BT_0869 Lipocalin-like domain-containing protein, Bacteroides thetaiotaomicron [Q8A9E6]

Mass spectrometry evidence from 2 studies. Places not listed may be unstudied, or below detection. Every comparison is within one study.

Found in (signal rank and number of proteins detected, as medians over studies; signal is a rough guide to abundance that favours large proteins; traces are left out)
• cultured cells [no. 950 of 1900 (1 study)]

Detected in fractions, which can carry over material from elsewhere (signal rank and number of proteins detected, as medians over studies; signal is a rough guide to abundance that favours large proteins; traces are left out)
• cultured cells, membranes [no. 510 of 3200 (1 study)]

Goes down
• Bacteroides thetaiotaomicron VPI-5482 cultures in minimal medium; egg-white protein vs yeast protein as sole carbon source: 2.9-fold (n=4)